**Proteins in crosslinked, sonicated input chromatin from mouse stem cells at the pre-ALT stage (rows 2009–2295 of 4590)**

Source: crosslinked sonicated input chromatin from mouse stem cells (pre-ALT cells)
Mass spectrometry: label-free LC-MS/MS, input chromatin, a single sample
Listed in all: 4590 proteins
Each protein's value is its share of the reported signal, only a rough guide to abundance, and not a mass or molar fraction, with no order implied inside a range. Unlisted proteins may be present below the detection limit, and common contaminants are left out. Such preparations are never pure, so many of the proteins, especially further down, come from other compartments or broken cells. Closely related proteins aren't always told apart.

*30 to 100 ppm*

| gene | accession | protein | annotated in |
| --- | --- | --- | --- |
| Aatf | Q9JKX4 | Protein AATF | nucleus and nucleolus |
| Ajuba | Q91XC0 | LIM domain-containing protein ajuba | cytoplasm and cytoskeleton |
| Ap3d1 | O54774 | AP-3 complex subunit delta-1 | cytoplasm and Golgi |
| Arpc1a | Q9R0Q6 | Actin-related protein 2/3 complex subunit 1A | cytoplasm and cytoskeleton |
| Bri3bp | Q8BXV2 | BRI3-binding protein | mitochondrion |
| Capn1 | O35350 | Calpain-1 catalytic subunit | cytoplasm and cell membrane |
| Carnmt1 | Q80UY1 | Carnosine N-methyltransferase | cytoplasm and cytosol |
| Ccdc22 | Q9JIG7 | Coiled-coil domain-containing protein 22 | endosome and cytoplasm |
| Cdk12 | Q14AX6 | Cyclin-dependent kinase 12 | nucleus |
| Cdk2 | P97377 | Cyclin-dependent kinase 2 | cytoplasm and cytoskeleton |
| Cenpe | Q6RT24 | Centromere-associated protein E | cytoplasm and cytoskeleton |
| Chmp5 | Q9D7S9 | Charged multivesicular body protein 5 | cytoplasm and cytosol |
| Chordc1 | Q9D1P4 | Cysteine and histidine-rich domain-containing protein 1 |  |
| Cnot2 | Q8C5L3 | CCR4-NOT transcription complex subunit 2 | cytoplasm and nucleus |
| Cox6b1 | P56391 | Cytochrome c oxidase subunit 6B1 | mitochondrion |
| Crk | Q64010 | Adapter molecule crk | cytoplasm and cell membrane |
| Crlf3 | Q9Z2L7 | Cytokine receptor-like factor 3 | cytoplasm |
| Cwc15 | Q9JHS9 | Spliceosome-associated protein CWC15 homolog | nucleus |
| Cyb5r1 | Q9DB73 | NADH-cytochrome b5 reductase 1 | membrane |
| Dctn3 | Q9Z0Y1 | Dynactin subunit 3 | cytoplasm and cytoskeleton |
| Denr | Q9CQJ6 | Density-regulated protein | cytoplasm |
| Dnajb6 | O54946 | DnaJ homolog subfamily B member 6 | cytoplasm and perinuclear region |
| Ehmt2 | Q9Z148 | Histone-lysine N-methyltransferase EHMT2 | nucleus and chromosome |
| Eppk1 | Q8R0W0 | Epiplakin | cytoplasm and cytoskeleton |
| Ero1a | Q8R180 | ERO1-like protein alpha | endoplasmic reticulum and Golgi |
| Erp29 | P57759 | Endoplasmic reticulum resident protein 29 | endoplasmic reticulum and melanosome |
| Fhl1 | P97447 | Four and a half LIM domains protein 1 | cytoplasm and nucleus |
| Gabpa | Q00422 | GA-binding protein alpha chain | nucleus |
| Gemin4 | Q6P6L6 | Gem (Nuclear organelle) associated protein 4 |  |
| Gtf2h2 | Q9JIB4 | General transcription factor IIH subunit 2 | nucleus |
| Idh3b | Q91VA7 | Isocitrate dehydrogenase |  |
| Impa2 | Q91UZ5 | Inositol monophosphatase 2 | cytoplasm |
| Klc2 | O88448 | Kinesin light chain 2 | cytoplasm and cytoskeleton |
| Kmt2b | O08550 | Histone-lysine N-methyltransferase 2B | nucleus |
| Mix23 | Q8R3Q6 | Protein MIX23 |  |
| Mrps18b | Q99N84 | Small ribosomal subunit protein mS40 | mitochondrion |
| Mrps2 | Q924T2 | Small ribosomal subunit protein uS2m | mitochondrion |
| Mtor | Q9JLN9 | Serine/threonine-protein kinase mTOR | lysosome and endoplasmic reticulum |
| Naprt | Q8CC86 | Nicotinate phosphoribosyltransferase | cytoplasm and cytosol |
| Nr0b1 | Q61066 | Nuclear receptor subfamily 0 group B member 1 | nucleus and cytoplasm |
| Ociad1 | Q9CRD0 | OCIA domain-containing protein 1 | endosome |
| Oga | Q9EQQ9 | Protein O-GlcNAcase | cytoplasm and nucleus |
| Osgep | Q8BWU5 | tRNA N6-adenosine threonylcarbamoyltransferase | cytoplasm and nucleus |
| Oxsr1 | Q6P9R2 | Serine/threonine-protein kinase OSR1 | cytoplasm |
| Pabpn1 | Q8CCS6 | Polyadenylate-binding protein 2 | cytoplasm and nucleus |
| Pdcd6 | P12815 | Programmed cell death protein 6 | endoplasmic reticulum and cytoplasmic vesicle |
| Pdk3 | Q922H2 | [Pyruvate dehydrogenase (acetyl-transferring)] kinase isozyme 3, mitochondrial | mitochondrion |
| Pdlim7 | Q3TJD7 | PDZ and LIM domain protein 7 | cytoplasm and cytoskeleton |
| Pgm2 | Q7TSV4 | Phosphopentomutase | cytoplasm and cytosol |
| Pkn2 | Q8BWW9 | Serine/threonine-protein kinase N2 | cytoplasm and nucleus |
| Plcb3 | P51432 | 1-phosphatidylinositol 4,5-bisphosphate phosphodiesterase beta-3 | cytoplasm and membrane |
| Pnpla6 | Q3TRM4 | Patatin-like phospholipase domain-containing protein 6 | endoplasmic reticulum |
| Ppp2r5d | Q7TNL5 | Serine/threonine-protein phosphatase 2A 56 kDa regulatory subunit |  |
| Preb | Q9WUQ2 | Guanine nucleotide-exchange factor SEC12 | endoplasmic reticulum and nucleus |
| Ptbp3 | Q8BHD7 | Polypyrimidine tract-binding protein 3 |  |
| Ptpn11 | P35235 | Tyrosine-protein phosphatase non-receptor type 11 | cytoplasm |
| Rab9a | Q9R0M6 | Ras-related protein Rab-9A | cell membrane and endoplasmic reticulum |
| Rmdn3 | Q3UJU9 | Regulator of microtubule dynamics protein 3 | mitochondrion and cytoplasm |
| Rps19bp1 | Q8C6B9 | Active regulator of SIRT1 | nucleus and nucleolus |
| Sf3a2 | Q62203 | Splicing factor 3A subunit 2 | nucleus |
| Sf3b6 | P59708 | Splicing factor 3B subunit 6 | nucleus |
| Spc25 | Q3UA16 | Kinetochore protein Spc25 | nucleus and chromosome |
| Sqstm1 | Q64337 | Sequestosome-1 | cytoplasmic vesicle and autophagosome |
| Tiprl | Q8BH58 | TIP41-like protein | cytoplasm |
| Tmem209 | Q8BRG8 | Transmembrane protein 209 | membrane and nucleus |
| Tmod3 | Q9JHJ0 | Tropomodulin-3 | cytoplasm and cytoskeleton |
| Tmx1 | Q8VBT0 | Thioredoxin-related transmembrane protein 1 | endoplasmic reticulum and mitochondrion |
| Trmt5 | Q9D0C4 | tRNA (guanine(37)-N(1))-methyltransferase | mitochondrion and nucleus |
| Ttc1 | Q91Z38 | Tetratricopeptide repeat protein 1 |  |
| Ttc9c | Q810A3 | Tetratricopeptide repeat protein 9C |  |
| Ube2z | Q3UE37 | Ubiquitin-conjugating enzyme E2 Z | cytoplasm and nucleus |
| Ubl7 | Q91W67 | Ubiquitin-like protein 7 |  |
| Ubqln2 | Q9QZM0 | Ubiquilin-2 | cytoplasm and nucleus |
| Wdr70 | Q3TWF6 | WD repeat-containing protein 70 |  |
| Wrnip1 | Q91XU0 | ATPase WRNIP1 | nucleus and cytoplasm |
| Znf219 | Q6IQX8 | Zinc finger protein 219 | nucleus |
| Zng1 | Q8VEH6 | Zinc-regulated GTPase metalloprotein activator 1 | nucleus |

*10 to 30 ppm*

| gene name | accession | protein | annotated in |
| --- | --- | --- | --- |
| Abr | Q5SSL4 | Active breakpoint cluster region-related protein | cell projection and dendritic spine |
| Acot8 | P58137 | Acyl-coenzyme A thioesterase 8 | peroxisome |
| Acp6 | Q8BP40 | Lysophosphatidic acid phosphatase type 6 | mitochondrion |
| Ada | P03958 | Adenosine deaminase | cell membrane and cell junction |
| Add1 | Q9QYC0 | Alpha-adducin | cytoplasm and cytoskeleton |
| Ahnak2 | A0A7N9VR94 | AHNAK nucleoprotein 2 |  |
| Aldh6a1 | Q9EQ20 | Methylmalonate-semialdehyde/malonate-semialdehyde dehydrogenase [acylating], mitochondrial | mitochondrion |
| Als2 | Q920R0 | Alsin |  |
| Ap3m1 | Q9JKC8 | AP-3 complex subunit mu-1 | Golgi and cytoplasmic vesicle membrane |
| Arfgap2 | Q99K28 | ADP-ribosylation factor GTPase-activating protein 2 | cytoplasm and Golgi |
| Arid2 | E9Q7E2 | AT-rich interactive domain-containing protein 2 | nucleus |
| Arl1 | P61211 | ADP-ribosylation factor-like protein 1 | Golgi and membrane |
| Arl8a | Q8VEH3 | ADP-ribosylation factor-like protein 8A | late endosome membrane and lysosome |
| Ascc3 | E9PZJ8 | Activating signal cointegrator 1 complex subunit 3 | nucleus and cytoplasm |
| Atp6v1e1 | P50518 | V-type proton ATPase subunit E 1 | apical cell membrane and cytoplasmic vesicle |
| Bcar1 | Q61140 | Breast cancer anti-estrogen resistance protein 1 | cell junction and focal adhesion |
| Bod1l | E9Q6J5 | Biorientation of chromosomes in cell division protein 1-like 1 | chromosome |
| Castor1/Castor2 | Q9CWQ8 | Cytosolic arginine sensor for mTORC1 subunit 1 | cytoplasm and cytosol |
| Cbs | Q91WT9 | Cystathionine beta-synthase | cytoplasm and nucleus |
| Ccnh | Q61458 | Cyclin-H | nucleus |
| Cdc27 | A2A6Q5 | Cell division cycle protein 27 homolog | nucleus and cytoplasm |
| Cdc37l1 | Q9CZP7 | Hsp90 co-chaperone Cdc37-like 1 | cytoplasm |
| Cdk13 | Q69ZA1 | Cyclin-dependent kinase 13 | nucleus |
| Cdk4 | P30285 | Cyclin-dependent kinase 4 | cytoplasm and nucleus |
| Champ1 | Q8K327 | Chromosome alignment-maintaining phosphoprotein 1 | nucleus and chromosome |
| Chtop | Q9CY57 | Chromatin target of PRMT1 protein | nucleus and nucleolus |
| Cisd1 | Q91WS0 | CDGSH iron-sulfur domain-containing protein 1 | mitochondrion |
| Clptm1 | Q8VBZ3 | Putative lipid scramblase CLPTM1 | membrane |
| Cnp | P16330 | 2',3'-cyclic-nucleotide 3'-phosphodiesterase | membrane and melanosome |
| Cobl | Q5NBX1 | Protein cordon-bleu | cell membrane and cytoplasm |
| Cog7 | Q3UM29 | Conserved oligomeric Golgi complex subunit 7 | Golgi |
| Col4a2 | P08122 | Collagen alpha-2(IV) chain | secreted and extracellular space |
| Cops5 | O35864 | COP9 signalosome complex subunit 5 | cytoplasm and cytosol |
| Cops7b | Q8BV13 | COP9 signalosome complex subunit 7b | cytoplasm and nucleus |
| Cops8 | Q8VBV7 | COP9 signalosome complex subunit 8 | cytoplasm and nucleus |
| Cox7a2 | P48771 | Cytochrome c oxidase subunit 7A2, mitochondrial | mitochondrion |
| Cubn | Q9JLB4 | Cubilin | apical cell membrane and cell membrane |
| Cul7 | Q8VE73 | Cullin-7 | cytoplasm and cytoskeleton |
| Cyp20a1 | Q8BKE6 | Cytochrome P450 20A1 | membrane |
| Dctd | Q8K2D6 | Deoxycytidylate deaminase |  |
| Ddx39b | Q9Z1N5 | Spliceosome RNA helicase Ddx39b | nucleus and cytoplasm |
| Ddx41 | Q91VN6 | Probable ATP-dependent RNA helicase DDX41 | nucleus and cytoplasm |
| Dnaaf5 | B9EJR8 | Dynein axonemal assembly factor 5 | cytoplasm and cytoplasmic granule |
| Dpf2 | Q61103 | Zinc finger protein ubi-d4 | nucleus and cytoplasm |
| Dph1 | Q5NCQ5 | 2-(3-amino-3-carboxypropyl)histidine synthase subunit 1 | nucleus and cytoplasm |
| Dpysl3 | Q62188 | Dihydropyrimidinase-related protein 3 | cytoplasm and cell projection |
| Dsg2 | O55111 | Desmoglein-2 | cell membrane and cell junction |
| Dus3l | Q91XI1 | tRNA-dihydrouridine(47) synthase [NAD(P)(+)]-like |  |
| Ecsit | Q9QZH6 | Evolutionarily conserved signaling intermediate in Toll pathway, mitochondrial | cytoplasm and nucleus |
| Ect2 | Q07139 | Protein ECT2 | nucleus and cytoplasm |
| Eif2b2 | Q99LD9 | Translation initiation factor eIF2B subunit beta | cytoplasm and cytosol |
| Etfdh | Q921G7 | Electron transfer flavoprotein-ubiquinone oxidoreductase, mitochondrial | mitochondrion |
| Exosc2 | Q8VBV3 | Exosome complex component RRP4 | cytoplasm and nucleus |
| Exosc5 | Q9CRA8 | Exosome complex component RRP46 | nucleus and nucleolus |
| Fam50a | Q9WV03 | Protein FAM50A | nucleus |
| Far1 | Q922J9 | Fatty acyl-CoA reductase 1 | peroxisome |
| Fip1l1 | Q9D824 | Pre-mRNA 3'-end-processing factor FIP1 | nucleus |
| Flot2 | Q60634 | Flotillin-2 | cell membrane and membrane |
| Gak | Q99KY4 | Cyclin-G-associated kinase | cytoplasm and perinuclear region |
| Gar1 | Q9CY66 | H/ACA ribonucleoprotein complex subunit 1 | nucleus and nucleolus |
| Gga3 | Q8BMI3 | ADP-ribosylation factor-binding protein GGA3 | Golgi and endosome membrane |
| Gmppa | Q922H4 | Mannose-1-phosphate guanylyltransferase regulatory subunit alpha | cytoplasm |
| Gosr2 | O35166 | Golgi SNAP receptor complex member 2 | Golgi and endoplasmic reticulum |
| Gpd1l | Q3ULJ0 | Glycerol-3-phosphate dehydrogenase 1-like protein | cytoplasm |
| H2bc4/H2bc9 | Q6ZWY9 | Histone H2B type 1-C/E/G | nucleus and chromosome |
| Hacd2 | Q9D3B1 | Very-long-chain (3R)-3-hydroxyacyl-CoA dehydratase 2 | endoplasmic reticulum |
| Hdac2 | P70288 | Histone deacetylase 2 | nucleus and cytoplasm |
| Helz | Q6DFV5 | Probable helicase with zinc finger domain | nucleus |
| Hexb | P20060 | Beta-hexosaminidase subunit beta | lysosome and cytoplasmic vesicle |
| Hint2 | Q9D0S9 | Adenosine 5'-monophosphoramidase HINT2 | mitochondrion |
| Hira | Q61666 | Protein HIRA | nucleus and pml body |
| Hirip3 | Q8BLH7 | HIRA-interacting protein 3 | nucleus |
| Hmbs | P22907 | Porphobilinogen deaminase | cytoplasm and cytosol |
| Hmga2 | P52927 | High mobility group protein HMGI-C | nucleus |
| Hspa1a/Hspa1b | Q61696 | Heat shock 70 kDa protein 1A | cytoplasm and nucleus |
| Idi1 | P58044 | Isopentenyl-diphosphate Delta-isomerase 1 | peroxisome |
| Imp3 | Q921Y2 | U3 small nucleolar ribonucleoprotein protein IMP3 | nucleus and nucleolus |
| Ints10 | Q8K2A7 | Integrator complex subunit 10 | nucleus |
| Kifc1 | Q9QWT9 | Kinesin-like protein KIFC1 | nucleus and cytoplasm |
| Kpna1 | Q60960 | Importin subunit alpha-5 | cytoplasm and nucleus |
| Lrba | Q9ESE1 | Lipopolysaccharide-responsive and beige-like anchor protein | cell membrane and endoplasmic reticulum |
| Lss | Q8BLN5 | Lanosterol synthase | endoplasmic reticulum |
| Luc7l | Q9CYI4 | Putative RNA-binding protein Luc7-like 1 |  |
| Mapk14 | P47811 | Mitogen-activated protein kinase 14 | cytoplasm and nucleus |
| Memo1 | Q91VH6 | Protein MEMO1 |  |
| Mia3 | Q8BI84 | Transport and Golgi organization protein 1 homolog | endoplasmic reticulum |
| Mpp7 | Q8BVD5 | MAGUK p55 subfamily member 7 | membrane and lateral cell membrane |
| Mre11 | Q61216 | Double-strand break repair protein MRE11 | nucleus and chromosome |
| Mrpl2 | Q9D773 | Large ribosomal subunit protein uL2m | mitochondrion |
| Mrpl23 | O35972 | Large ribosomal subunit protein uL23m | mitochondrion |
| Mrpl37 | Q921S7 | Large ribosomal subunit protein mL37 | mitochondrion |
| Mrpl4 | Q9DCU6 | Large ribosomal subunit protein uL4m | mitochondrion |
| Mrpl45 | Q9D0Q7 | Large ribosomal subunit protein mL45 | mitochondrion |
| Mrpl58 | Q8R035 | Large ribosomal subunit protein mL62 | mitochondrion |
| Mrpl9 | Q99N94 | Large ribosomal subunit protein bL9m | mitochondrion |
| Mrps34 | Q9JIK9 | Small ribosomal subunit protein mS34 | mitochondrion |
| Mrps6 | P58064 | Small ribosomal subunit protein bS6m | mitochondrion |
| Mt2 | P02798 | Metallothionein-2 |  |
| Mtcl1 | Q3UHU5 | Microtubule cross-linking factor 1 | lateral cell membrane and apical cell membrane |
| Mthfd2 | P18155 | Bifunctional methylenetetrahydrofolate dehydrogenase/cyclohydrolase, mitochondrial | mitochondrion |
| Mtmr9 | Q9Z2D0 | Myotubularin-related protein 9 | cytoplasm and cell projection |
| Mtpn | P62774 | Myotrophin | cytoplasm and nucleus |
| Mtx1 | P47802 | Metaxin-1 | mitochondrion |
| Mtx2 | O88441 | Metaxin-2 | mitochondrion |
| Myadm | O35682 | Myeloid-associated differentiation marker | membrane |
| Myo1e | E9Q634 | Unconventional myosin-Ie | cytoplasm and cell junction |
| N4bp2 | F8VQG7 | NEDD4-binding protein 2-like 2 |  |
| Ndc80 | Q9D0F1 | Kinetochore protein NDC80 homolog | nucleus and chromosome |
| Ndufa8 | Q9DCJ5 | NADH dehydrogenase [ubiquinone] 1 alpha subcomplex subunit 8 | mitochondrion |
| Ndufs6 | P52503 | NADH dehydrogenase [ubiquinone] iron-sulfur protein 6, mitochondrial | mitochondrion |
| Nipsnap3b | Q9CQE1 | Protein NipSnap homolog 3B | cytoplasm and cytosol |
| Nnt | Q61941 | NAD(P) transhydrogenase, mitochondrial | mitochondrion |
| Noc3l | Q8VI84 | Nucleolar complex protein 3 homolog | nucleus and nucleolus |
| Nol8 | Q3UHX0 | Nucleolar protein 8 | nucleus and nucleolus |
| Nsd1 | O88491 | Histone-lysine N-methyltransferase, H3 lysine-36 specific | nucleus and chromosome |
| Nucb1 | Q02819 | Nucleobindin-1 | Golgi and cytoplasm |
| Nup58 | Q8R332 | Nucleoporin p58/p45 | nucleus and nuclear pore complex |
| Oxa1l | Q8BGA9 | Mitochondrial inner membrane protein OXA1L | mitochondrion |
| Oxct1 | Q9D0K2 | Succinyl-CoA:3-ketoacid coenzyme A transferase 1, mitochondrial | mitochondrion |
| Pask | Q8CEE6 | PAS domain-containing serine/threonine-protein kinase | cytoplasm and nucleus |
| Pbrm1 | Q8BSQ9 | Protein polybromo-1 | nucleus |
| Pcmt1 | P23506 | Protein-L-isoaspartate(D-aspartate) O-methyltransferase | cytoplasm and cytosol |
| Pgrmc2 | Q80UU9 | Membrane-associated progesterone receptor component 2 | membrane and nucleus |
| Phc1 | Q64028 | Polyhomeotic-like protein 1 | nucleus |
| Phf3 | B2RQG2 | PHD finger protein 3 |  |
| Pik3r4 | Q8VD65 | Phosphoinositide 3-kinase regulatory subunit 4 | late endosome and cytoplasmic vesicle |
| Plekhf1 | Q3TB82 | Pleckstrin homology domain-containing family F member 1 | nucleus and cytoplasm |
| Plod1 | Q9R0E2 | Procollagen-lysine,2-oxoglutarate 5-dioxygenase 1 | rough endoplasmic reticulum membrane |
| Pmm2 | Q9Z2M7 | Phosphomannomutase 2 | cytoplasm |
| Pmvk | Q9D1G2 | Phosphomevalonate kinase | cytoplasm and cytosol |
| Pola2 | P33611 | DNA polymerase alpha subunit B | nucleus |
| Polr2g | P62488 | DNA-directed RNA polymerase II subunit RPB7 | nucleus |
| Ppih | Q9D868 | Peptidyl-prolyl cis-trans isomerase H | nucleus and cytoplasm |
| Ppip5k2 | Q6ZQB6 | Inositol hexakisphosphate and diphosphoinositol-pentakisphosphate kinase 2 | cytoplasm and cytosol |
| Ppme1 | Q8BVQ5 | Protein phosphatase methylesterase 1 |  |
| Ppp1r8 | Q8R3G1 | Nuclear inhibitor of protein phosphatase 1 | nucleus |
| Prp4k | Q61136 | Serine/threonine-protein kinase PRP4 homolog | nucleus and chromosome |
| Prrc2b | Q7TPM1 | Protein PRRC2B |  |
| Psmc3ip | O35047 | Homologous-pairing protein 2 homolog | nucleus |
| Ptgr1 | Q91YR9 | Prostaglandin reductase 1 | cytoplasm |
| Ptpn1 | P35821 | Tyrosine-protein phosphatase non-receptor type 1 | endoplasmic reticulum |
| Purb | O35295 | Transcriptional regulator protein Pur-beta | nucleus |
| Pus1 | Q9WU56 | Pseudouridylate synthase 1 homolog | nucleus and cytoplasm |
| Rabep1 | O35551 | Rab GTPase-binding effector protein 1 | cytoplasm and early endosome |
| Rabggtb | P53612 | Geranylgeranyl transferase type-2 subunit beta |  |
| Ranbp10 | Q6VN19 | Ran-binding protein 10 | cytoplasm and nucleus |
| Rbm6 | S4R1W5 | RNA binding motif protein 6 |  |
| Rcor2 | Q8C796 | REST corepressor 2 | nucleus |
| Rexo2 | Q9D8S4 | Oligoribonuclease, mitochondrial | mitochondrion and cytoplasm |
| Rwdd1 | Q9CQK7 | RWD domain-containing protein 1 |  |
| Rwdd4 | Q9CPR1 | RWD domain-containing protein 4 |  |
| Scaf8 | Q6DID3 | SR-related and CTD-associated factor 8 | nucleus |
| Scamp1 | Q8K021 | Secretory carrier-associated membrane protein 1 | Golgi and recycling endosome membrane |
| Scyl2 | Q8CFE4 | SCY1-like protein 2 | cytoplasmic vesicle and clathrin-coated vesicle |
| Sec23a | Q01405 | Protein transport protein Sec23A | cytoplasmic vesicle and copii-coated vesicle membrane |
| Sgta | Q8BJU0 | Small glutamine-rich tetratricopeptide repeat-containing protein alpha | cytoplasm and nucleus |
| Shcbp1 | Q9Z179 | SHC SH2 domain-binding protein 1 | midbody and cytoplasm |
| Simc1 | E9Q6E9 | SUMO-interacting motif-containing protein 1 | nucleus and pml body |
| Ska3 | Q8C263 | SKA complex subunit 3 | cytoplasm and cytoskeleton |
| Slc29a1 | Q9JIM1 | Equilibrative nucleoside transporter 1 | basolateral cell membrane and apical cell membrane |
| Slc4a1ap | E9PX68 | Solute carrier family 4 (anion exchanger), member 1, adaptor protein |  |
| Slmap | Q3URD3 | Sarcolemmal membrane-associated protein | cell membrane and sarcolemma |
| Slu7 | Q8BHJ9 | Pre-mRNA-splicing factor SLU7 | nucleus and cytoplasm |
| Smap | Q9R0P4 | Small acidic protein |  |
| Smap1 | Q91VZ6 | Stromal membrane-associated protein 1 | cell membrane |
| Smarcad1 | Q04692 | SWI/SNF-related matrix-associated actin-dependent regulator of chromatin subfamily A containing DEAD/H box 1 | nucleus and chromosome |
| Smg1 | Q8BKX6 | Serine/threonine-protein kinase SMG1 | nucleus and cytoplasm |
| Sms | P97355 | Spermine synthase |  |
| Snx12 | O70493 | Sorting nexin-12 | membrane |
| Sp1 | O89090 | Transcription factor Sp1 | nucleus and cytoplasm |
| Ssu72 | Q9CY97 | RNA polymerase II subunit A C-terminal domain phosphatase SSU72 | nucleus and cytoplasm |
| Strn4 | P58404 | Striatin-4 | cytoplasm and membrane |
| Stt3b | Q3TDQ1 | Dolichyl-diphosphooligosaccharide--protein glycosyltransferase subunit STT3B | endoplasmic reticulum |
| Supt4h1b/Supt4h1a | Q9Z199 | Transcription elongation factor SPT4-B | nucleus |
| Tbca | P48428 | Tubulin-specific chaperone A | cytoplasm and cytoskeleton |
| Tdp1 | Q8BJ37 | Tyrosyl-DNA phosphodiesterase 1 | nucleus and cytoplasm |
| Tfg | Q9Z1A1 | TFG protein |  |
| Tial1 | P70318 | Nucleolysin TIAR | nucleus and cytoplasm |
| Tmed7 | D3YZZ5 | Transmembrane emp24 domain-containing protein 7 |  |
| Tmtc3 | Q8BRH0 | Protein O-mannosyl-transferase TMTC3 | membrane and endoplasmic reticulum |
| Tomm40 | Q9QYA2 | Mitochondrial import receptor subunit TOM40 homolog | mitochondrion |
| Tpmt | O55060 | Thiopurine S-methyltransferase | cytoplasm |
| Trappc12 | Q8K2L8 | Trafficking protein particle complex subunit 12 | endoplasmic reticulum and nucleus |
| Trappc8 | A0A286YCX6 | Trafficking protein particle complex 8 |  |
| Trir | Q9D735 | Telomerase RNA component interacting RNase |  |
| Trrap | Q80YV3 | Transformation/transcription domain-associated protein | nucleus |
| Tubgcp2 | Q921G8 | Gamma-tubulin complex component 2 | cytoplasm and cytoskeleton |
| Ubl4a | P21126 | Ubiquitin-like protein 4A | cytoplasm and cytosol |
| Ugdh | O70475 | UDP-glucose 6-dehydrogenase |  |
| Uqcr10 | Q8R1I1 | Cytochrome b-c1 complex subunit 9 | mitochondrion |
| Uqcrfs1 | Q9CR68 | Cytochrome b-c1 complex subunit Rieske, mitochondrial | mitochondrion |
| Usp34 | Q6ZQ93 | Ubiquitin carboxyl-terminal hydrolase 34 |  |
| Usp4 | P35123 | Ubiquitin carboxyl-terminal hydrolase 4 | cytoplasm and nucleus |
| Usp8 | Q80U87 | Ubiquitin carboxyl-terminal hydrolase 8 | cytoplasm and nucleus |
| Vps29 | Q9QZ88 | Vacuolar protein sorting-associated protein 29 | cytoplasm and membrane |
| Vps51 | Q3UVL4 | Vacuolar protein sorting-associated protein 51 homolog | Golgi and recycling endosome |
| Vps52 | Q8C754 | Vacuolar protein sorting-associated protein 52 homolog | Golgi and endosome membrane |
| Vti1b | O88384 | Vesicle transport through interaction with t-SNAREs homolog 1B | early endosome membrane and late endosome membrane |
| Wasf2 | Q8BH43 | Actin-binding protein WASF2 | cytoplasm and cytoskeleton |
| Wbp2 | P97765 | WW domain-binding protein 2 | cytoplasm and nucleus |
| Wdr48 | Q8BH57 | WD repeat-containing protein 48 | nucleus and cytoplasm |
| Zbtb8os | Q505B7 | Protein archease |  |
| Zc3h15 | Q3TIV5 | Zinc finger CCCH domain-containing protein 15 | cytoplasm and nucleus |
| Zmym4 | A2A791 | Zinc finger MYM-type protein 4 |  |
| Znf593 | Q9DB42 | Zinc finger protein 593 | nucleus and nucleolus |
| Znf622 | Q91VY9 | Cytoplasmic 60S subunit biogenesis factor ZNF622 | cytoplasm and nucleus |
| Znf830 | Q8R1N0 | Zinc finger protein 830 | nucleus and chromosome |
| Zranb2 | Q9R020 | Zinc finger Ran-binding domain-containing protein 2 | nucleus |
| Zwilch | Q8R060 | Protein zwilch homolog | chromosome and centromere |
| Zwint | Q9CQU5 | Outer kinetochore KNL1 complex subunit ZWINT | nucleus and chromosome |